GDI2062 Periplasmic binding protein, Gluconacetobacter diazotrophicus

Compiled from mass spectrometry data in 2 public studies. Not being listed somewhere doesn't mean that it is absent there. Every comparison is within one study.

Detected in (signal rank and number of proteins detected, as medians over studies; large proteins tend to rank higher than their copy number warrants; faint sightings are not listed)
* cultured cells | rank 160 of 690 (1 study)

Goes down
* 2.5 mM CoCl2 vs untreated — Gluconacetobacter diazotrophicus PAL5 cells grown to exponential phase — 1.9x (n=3)
* 3.5 mM zinc chloride (12 h) vs untreated — Gluconacetobacter diazotrophicus PAL5 cell cultures — 3x (n=3)